== yxeM Probable amino-acid-binding protein YxeM, Bacillus subtilis ==

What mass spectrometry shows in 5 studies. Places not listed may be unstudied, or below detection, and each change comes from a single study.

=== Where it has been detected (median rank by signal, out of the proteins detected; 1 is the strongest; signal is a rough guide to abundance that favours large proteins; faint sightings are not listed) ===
* pellicle biofilm; #170 of 2500 (1 study)
* spores; #920 of 1800 (1 study)
* cultured cells; #950 of 1700 (3 studies, 750 to 1100)

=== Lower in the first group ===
* ymcA deletion vs wild type, late exponential phase [Bacillus subtilis 168 cells grown in LB]: 1.9× (n=4)
* 32 h vs 8 h of biofilm growth [pellicle biofilm of Bacillus subtilis NCIB 3610]: 2.4× (n=3)